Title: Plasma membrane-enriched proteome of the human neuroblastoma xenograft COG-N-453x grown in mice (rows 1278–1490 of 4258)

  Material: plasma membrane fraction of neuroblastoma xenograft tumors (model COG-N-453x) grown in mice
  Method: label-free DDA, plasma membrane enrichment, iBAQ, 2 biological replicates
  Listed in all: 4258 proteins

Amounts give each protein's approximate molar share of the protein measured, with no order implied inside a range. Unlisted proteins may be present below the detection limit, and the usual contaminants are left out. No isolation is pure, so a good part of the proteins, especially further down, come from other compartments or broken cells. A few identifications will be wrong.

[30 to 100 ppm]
Actin-like protein 6A (ACTL6A): annotated in: nucleus; Activin receptor type-1 (ACVR1): annotated in: membrane; Activin receptor type-2B (ACVR2B): annotated in: cell membrane; Alpha-2A adrenergic receptor (ADRA2A): annotated in: cell membrane; Proteasomal ubiquitin receptor ADRM1 (ADRM1): annotated in: cytoplasm and nucleus; 1-acyl-sn-glycerol-3-phosphate acyltransferase alpha (AGPAT1): annotated in: endoplasmic reticulum; 1-acyl-sn-glycerol-3-phosphate acyltransferase epsilon (AGPAT5): annotated in: endoplasmic reticulum and nucleus; Alkyldihydroxyacetonephosphate synthase, peroxisomal (AGPS): annotated in: peroxisome; S-adenosylhomocysteine hydrolase-like protein 1 (AHCYL1): annotated in: endoplasmic reticulum and cytoplasm; Adenylate kinase 2, mitochondrial (AK2): annotated in: mitochondrion; Aldo-keto reductase family 1 member A1 (AKR1A1): annotated in: cytoplasm and cytosol; Chitobiosyldiphosphodolichol beta-mannosyltransferase (ALG1): annotated in: endoplasmic reticulum; Alpha-1,2-mannosyltransferase ALG9 (ALG9): annotated in: endoplasmic reticulum; MICOS complex subunit MIC27 (APOOL): annotated in: mitochondrion; Rho GTPase-activating protein 36 (ARHGAP36); ADP-ribosylation factor-like protein 1 (ARL1): annotated in: Golgi and membrane; ADP-ribosylation factor-like protein 8A (ARL8A): annotated in: late endosome membrane and lysosome; Actin-related protein 2/3 complex subunit 2 (ARPC2): annotated in: cytoplasm and cytoskeleton.
Actin-related protein 2/3 complex subunit 3 (ARPC3): annotated in: cytoplasm and cytoskeleton; Atlastin-2 (ATL2): annotated in: endoplasmic reticulum; ATPase inhibitor, mitochondrial (ATP5IF1): annotated in: mitochondrion; Copper-transporting ATPase 1 (ATP7A): annotated in: Golgi and cell membrane; BAG family molecular chaperone regulator 2 (BAG2); Apoptosis regulator Bcl-2 (BCL2): annotated in: mitochondrion and nucleus; BH3-interacting domain death agonist (BID): annotated in: cytoplasm and mitochondrion; Biliverdin reductase A (BLVRA): annotated in: cytoplasm and cytosol; Uncharacterized protein C1orf21 (C1orf21); Cell adhesion molecule 4 (CADM4): annotated in: membrane; CaM kinase-like vesicle-associated protein (CAMKV): annotated in: cell membrane and cytoplasmic vesicle membrane; Adenylyl cyclase-associated protein 1 (CAP1): annotated in: cell membrane; Caprin-1 (CAPRIN1): annotated in: cytoplasm and cytoplasmic ribonucleoprotein granule; Calcium-regulated heat-stable protein 1 (CARHSP1): annotated in: cytoplasm and p-body; Centromere protein V (CENPV): annotated in: chromosome and centromere; Chitinase domain-containing protein 1 (CHID1): annotated in: secreted and lysosome; Charged multivesicular body protein 4a (CHMP4A): annotated in: cytoplasmic vesicle membrane and late endosome membrane; Neuronal acetylcholine receptor subunit alpha-3 (CHRNA3): annotated in: synaptic cell membrane and cell membrane.
Anamorsin (CIAPIN1): annotated in: cytoplasm and nucleus; Chloride channel CLIC-like protein 1 (CLCC1): annotated in: endoplasmic reticulum; Collectin-12 (COLEC12): annotated in: membrane; Coatomer subunit alpha (COPA): annotated in: cytoplasm and Golgi; Coatomer subunit beta' (COPB2): annotated in: cytoplasm and cytosol; COP9 signalosome complex subunit 4 (COPS4): annotated in: cytoplasm and nucleus; COP9 signalosome complex subunit 7b (COPS7B): annotated in: cytoplasm and nucleus; Coronin-1C (CORO1C): annotated in: cell membrane and cell projection; Copine-1 (CPNE1): annotated in: nucleus and cytoplasm; Protein disulfide isomerase CRELD2 (CRELD2): annotated in: endoplasmic reticulum; Citrate synthase, mitochondrial (CS): annotated in: mitochondrion; Casein kinase I isoform gamma-2 (CSNK1G2): annotated in: cytoplasm and cell cortex; Casein kinase II subunit beta (CSNK2B): annotated in: nucleus; Cystatin-C (CST3): annotated in: secreted; Cathepsin B (CTSB): annotated in: lysosome and melanosome; Protein CutA (CUTA); Putative hydrolase DDAH2 (DDAH2): annotated in: cytoplasm and mitochondrion; Aromatic-L-amino-acid decarboxylase (DDC).
Probable ATP-dependent RNA helicase DDX6 (DDX6): annotated in: cytoplasm and p-body; Sphingolipid delta(4)-desaturase DES1 (DEGS1): annotated in: mitochondrion and endoplasmic reticulum; Density-regulated protein (DENR): annotated in: cytoplasm; Diacylglycerol O-acyltransferase 1 (DGAT1): annotated in: endoplasmic reticulum; ATP-dependent RNA helicase DHX15 (DHX15): annotated in: nucleus and nucleolus; Dihydrolipoyl dehydrogenase, mitochondrial (DLD): annotated in: mitochondrion and nucleus; Distal membrane-arm assembly complex protein 1 (DMAC1): annotated in: mitochondrion; Dematin (DMTN): annotated in: cytoplasm and cytosol; DnaJ homolog subfamily C member 11 (DNAJC11): annotated in: mitochondrion; Mitochondrial import inner membrane translocase subunit TIM14 (DNAJC19): annotated in: mitochondrion; Dynamin-1-like protein (DNM1L): annotated in: cytoplasm and cytosol; Dihydropyrimidinase-related protein 4 (DPYSL4): annotated in: cytoplasm; Deoxyuridine 5'-triphosphate nucleotidohydrolase, mitochondrial (DUT): annotated in: nucleus and mitochondrion; Dynein light chain Tctex-type 1 (DYNLT1): annotated in: Golgi and cytoplasm; Eukaryotic translation initiation factor 3 subunit B (EIF3B): annotated in: cytoplasm and stress granule; Eukaryotic translation initiation factor 3 subunit G (EIF3G): annotated in: cytoplasm and nucleus; Eukaryotic translation initiation factor 3 subunit L (EIF3L): annotated in: cytoplasm; Eukaryotic translation initiation factor 4E (EIF4E): annotated in: cytoplasm and p-body.
Eukaryotic translation initiation factor 4H (EIF4H): annotated in: cytoplasm and perinuclear region; ER membrane protein complex subunit 10 (EMC10): annotated in: endoplasmic reticulum and secreted; Endoplasmic reticulum lectin 1 (ERLEC1): annotated in: endoplasmic reticulum; Electron transfer flavoprotein subunit alpha, mitochondrial (ETFA): annotated in: mitochondrion; Electron transfer flavoprotein subunit beta (ETFB): annotated in: mitochondrion; Exostosin-like 2 (EXTL2): annotated in: endoplasmic reticulum and secreted; Membrane protein FAM174A (FAM174A): annotated in: membrane; Fibulin-1 (FBLN1): annotated in: secreted and extracellular space; Squalene synthase (FDFT1): annotated in: endoplasmic reticulum; Tyrosine-protein kinase Fyn (FYN): annotated in: cytoplasm and nucleus; Gamma-aminobutyric acid receptor-associated protein-like 2 (GABARAPL2): annotated in: cytoplasmic vesicle and autophagosome; ATPase GET3 (GET3): annotated in: cytoplasm and endoplasmic reticulum; Glycosyltransferase 8 domain-containing protein 1 (GLT8D1): annotated in: membrane; Golgin subfamily A member 5 (GOLGA5): annotated in: Golgi; Glycerol-3-phosphate dehydrogenase, mitochondrial (GPD2): annotated in: mitochondrion; Glucose-6-phosphate isomerase (GPI): annotated in: cytoplasm and secreted; COP9 signalosome complex subunit 1 (GPS1): annotated in: cytoplasm and nucleus; Glyoxylate reductase/hydroxypyruvate reductase (GRHPR).
Histidine--tRNA ligase, cytoplasmic (HARS1): annotated in: cytoplasm; Histone deacetylase 2 (HDAC2): annotated in: nucleus and cytoplasm; Protein Hikeshi (HIKESHI): annotated in: cytoplasm and cytosol; Hexokinase-1 (HK1): annotated in: mitochondrion and cytoplasm; HLA class I histocompatibility antigen, A alpha chain (HLA-A): annotated in: cell membrane and endoplasmic reticulum; Non-histone chromosomal protein HMG-14 (HMGN1): annotated in: nucleus and cytoplasm; Heterogeneous nuclear ribonucleoprotein L (HNRNPL): annotated in: nucleus and nucleoplasm; Peroxisomal multifunctional enzyme type 2 (HSD17B4): annotated in: peroxisome; Hyaluronidase-2 (HYAL2): annotated in: cell membrane; Insulin-like growth factor-binding protein 5 (IGFBP5): annotated in: secreted and cytoplasm; Importin-7 (IPO7): annotated in: cytoplasm and nucleus; IST1 homolog (IST1): annotated in: cytoplasmic vesicle and cytoplasm; Integral membrane protein 2C (ITM2C): annotated in: lysosome and cell membrane; Jupiter microtubule associated homolog 1 (JPT1): annotated in: nucleus and cytoplasm; Junction plakoglobin (JUP): annotated in: cell junction and adherens junction; Katanin p60 ATPase-containing subunit A-like 2 (KATNAL2): annotated in: cytoplasm and cytoskeleton; Kinase D-interacting substrate of 220 kDa (KIDINS220): annotated in: membrane and late endosome; Kinesin light chain 1 (KLC1): annotated in: cell projection and growth cone.
Cytosol aminopeptidase (LAP3): annotated in: cytoplasm; LHFPL tetraspan subfamily member 2 protein (LHFPL2): annotated in: membrane; G-protein coupled receptor-associated protein LMBRD2 (LMBRD2): annotated in: cell membrane; Lysophospholipid acyltransferase 5 (LPCAT3): annotated in: endoplasmic reticulum; Leucine-rich repeat-containing protein 57 (LRRC57): annotated in: membrane; Putative nucleotidyltransferase MAB21L1 (MAB21L1): annotated in: nucleus; Protein mago nashi homolog (MAGOH): annotated in: nucleus and cytoplasm; Dolichyl-diphosphooligosaccharide--protein glycosyltransferase subunit MAGT1 (MAGT1): annotated in: cell membrane and endoplasmic reticulum; Mannosyl-oligosaccharide 1,2-alpha-mannosidase IB (MAN1A2): annotated in: Golgi; Dual specificity mitogen-activated protein kinase kinase 2 (MAP2K2): annotated in: cytoplasm and membrane; Mitogen-activated protein kinase kinase kinase kinase 4 (MAP4K4): annotated in: cytoplasm; Methionine--tRNA ligase, cytoplasmic (MARS1): annotated in: cytoplasm and cytosol; Mitochondrial antiviral-signaling protein (MAVS): annotated in: mitochondrion and peroxisome; DNA replication licensing factor MCM3 (MCM3): annotated in: nucleus and chromosome; DNA replication licensing factor MCM7 (MCM7): annotated in: nucleus and chromosome; Matrix metalloproteinase-15 (MMP15): annotated in: membrane; Large ribosomal subunit protein uL13m (MRPL13): annotated in: mitochondrion; Large ribosomal subunit protein uL2m (MRPL2): annotated in: mitochondrion.
Large ribosomal subunit protein mL37 (MRPL37): annotated in: mitochondrion; Large ribosomal subunit protein uL4m (MRPL4): annotated in: mitochondrion; Large ribosomal subunit protein mL50 (MRPL50): annotated in: mitochondrion; NADH-ubiquinone oxidoreductase chain 1 (MT-ND1): annotated in: mitochondrion; Mitochondrial amidoxime-reducing component 1 (MTARC1): annotated in: mitochondrion and membrane; Unconventional myosin-Ic (MYO1C): annotated in: cytoplasm and nucleus; Myoferlin (MYOF): annotated in: cell membrane and nucleus; Gamma-soluble NSF attachment protein (NAPG): annotated in: membrane and Golgi; Asparagine--tRNA ligase, cytoplasmic (NARS1): annotated in: cytoplasm; Nuclear autoantigenic sperm protein (NASP): annotated in: cytoplasm and nucleus; NADH dehydrogenase [ubiquinone] 1 alpha subcomplex assembly factor 4 (NDUFAF4): annotated in: mitochondrion and membrane; NADH dehydrogenase [ubiquinone] 1 beta subcomplex subunit 7 (NDUFB7): annotated in: mitochondrion; NSFL1 cofactor p47 (NSFL1C): annotated in: nucleus and Golgi; Polyadenylate-binding protein 1 (PABPC1): annotated in: cytoplasm and stress granule; PALM2-AKAP2 fusion protein (PALM2AKAP2): annotated in: apical cell membrane; Protocadherin beta-8 (PCDHB8): annotated in: cell membrane; Programmed cell death protein 10 (PDCD10): annotated in: cytoplasm and Golgi; Protein disulfide-isomerase A5 (PDIA5): annotated in: endoplasmic reticulum.
GPI-anchor transamidase component PIGS (PIGS): annotated in: endoplasmic reticulum; Peptidyl-prolyl cis-trans isomerase NIMA-interacting 1 (PIN1): annotated in: nucleus and cytoplasm; Peptidyl-prolyl cis-trans isomerase NIMA-interacting 4 (PIN4): annotated in: nucleus and nucleolus; Protein phosphatase 1G (PPM1G): annotated in: cytoplasm and membrane; Protein phosphatase 3 catalytic subunit alpha (PPP3CA): annotated in: cytoplasm and cell membrane; Calcineurin subunit B type 1 (PPP3R1): annotated in: cytoplasm and cytosol; cAMP-dependent protein kinase catalytic subunit alpha (PRKACA): annotated in: cytoplasm and cell membrane; cAMP-dependent protein kinase catalytic subunit beta (PRKACB): annotated in: cytoplasm and cell membrane; Pre-mRNA-processing factor 40 homolog A (PRPF40A): annotated in: nucleus; 26S proteasome regulatory subunit 6A (PSMC3): annotated in: cytoplasm and nucleus; Phosphatidylserine synthase 1 (PTDSS1): annotated in: endoplasmic reticulum; Prostaglandin E synthase 2 (PTGES2): annotated in: Golgi and cytoplasm; Receptor-type tyrosine-protein phosphatase C (PTPRC): annotated in: cell membrane and membrane raft; 2-phosphoxylose phosphatase 1 (PXYLP1): annotated in: Golgi; Ras-related protein Rab-30 (RAB30): annotated in: membrane and Golgi; Ras-related protein Rab-33A (RAB33A): annotated in: cell membrane; Ras-related protein Rab-4B (RAB4B): annotated in: cell membrane and early endosome membrane; E3 ubiquitin-protein ligase RBX1 (RBX1): annotated in: cytoplasm and nucleus.
Protein RCC2 (RCC2): annotated in: nucleus and nucleolus; Retinol dehydrogenase 14 (RDH14); RELT-like protein 1 (RELL1): annotated in: cell membrane; Reticulophagy regulator 2 (RETREG2): annotated in: endoplasmic reticulum; Mitochondrial Rho GTPase 1 (RHOT1): annotated in: mitochondrion; Chaperone Ric-8A (RIC8A): annotated in: cytoplasm and cell cortex; Large ribosomal subunit protein P1 (RPLP1); Small ribosomal subunit protein uS9 (RPS16): annotated in: cytoplasm and nucleus; Small ribosomal subunit protein uS12 (RPS23): annotated in: cytoplasm and cytosol; Small ribosomal subunit protein eS25 (RPS25): annotated in: cytoplasm; Small ribosomal subunit protein uS7 (RPS5): annotated in: cytoplasm and nucleus; NAD(+) hydrolase SARM1 (SARM1): annotated in: cytoplasm and cell projection; Serine--tRNA ligase, cytoplasmic (SARS1): annotated in: cytoplasm and nucleus; Succinate dehydrogenase cytochrome b560 subunit, mitochondrial (SDHC): annotated in: mitochondrion; SERPINE1 mRNA-binding protein 1 (SERBP1): annotated in: cytoplasm and nucleus; Histone-lysine N-methyltransferase SETDB1 (SETDB1): annotated in: nucleus and cytoplasm; Splicing factor, proline- and glutamine-rich (SFPQ): annotated in: nucleus and cytoplasm; Proton-coupled zinc antiporter SLC30A9, mitochondrial (SLC30A9): annotated in: mitochondrion and nucleus.
Solute carrier family 35 member E1 (SLC35E1): annotated in: membrane; Sodium/myo-inositol cotransporter (SLC5A3): annotated in: apical cell membrane and basolateral cell membrane; Small integral membrane protein 7 (SMIM7): annotated in: membrane; Sorting nexin-1 (SNX1): annotated in: endosome membrane and Golgi; Sorting nexin-2 (SNX2): annotated in: early endosome membrane and cell projection; Sorbitol dehydrogenase (SORD): annotated in: mitochondrion and cell projection; SPRY domain-containing protein 7 (SPRYD7); Signal recognition particle subunit SRP54 (SRP54): annotated in: nucleus and cytoplasm; E3 ubiquitin-protein ligase CHIP (STUB1): annotated in: cytoplasm and nucleus; Synaptotagmin-11 (SYT11): annotated in: cytoplasmic vesicle membrane and perikaryon; Testis-expressed protein 264 (TEX264): annotated in: endoplasmic reticulum and cytoplasmic vesicle; Transcription factor A, mitochondrial (TFAM): annotated in: mitochondrion; TGF-beta receptor type-1 (TGFBR1): annotated in: cell membrane and cell junction; Mitochondrial import inner membrane translocase subunit Tim17-A (TIMM17A): annotated in: mitochondrion; Calcium load-activated calcium channel (TMCO1): annotated in: endoplasmic reticulum and Golgi; Transmembrane protein 11, mitochondrial (TMEM11): annotated in: mitochondrion; Transmembrane protein 179B (TMEM179B): annotated in: membrane; Transmembrane protein 184C (TMEM184C): annotated in: membrane.
Transmembrane protein 208 (TMEM208): annotated in: endoplasmic reticulum; DGAT1/2-independent enzyme synthesizing storage lipids (TMEM68): annotated in: endoplasmic reticulum; DNA topoisomerase 1 (TOP1): annotated in: nucleus and nucleolus; Torsin-1A (TOR1A): annotated in: endoplasmic reticulum and nucleus; Torsin-1A-interacting protein 1 (TOR1AIP1): annotated in: nucleus; Pachytene checkpoint protein 2 homolog (TRIP13); Multifunctional methyltransferase subunit TRM112-like protein (TRMT112): annotated in: nucleus and nucleoplasm; Tubulin beta-2A chain (TUBB2A): annotated in: cytoplasm and cytoskeleton; Splicing factor U2AF 35 kDa subunit (U2AF1): annotated in: nucleus; Ubiquilin-1 (UBQLN1): annotated in: cytoplasm and nucleus; Valine--tRNA ligase (VARS1); Vacuolar protein sorting-associated protein 26B (VPS26B): annotated in: cytoplasm and membrane; Vacuolar protein sorting-associated protein VTA1 homolog (VTA1): annotated in: cytoplasm and endosome membrane; Xyloside xylosyltransferase 1 (XXYLT1): annotated in: endoplasmic reticulum; Zinc finger protein 428 (ZNF428).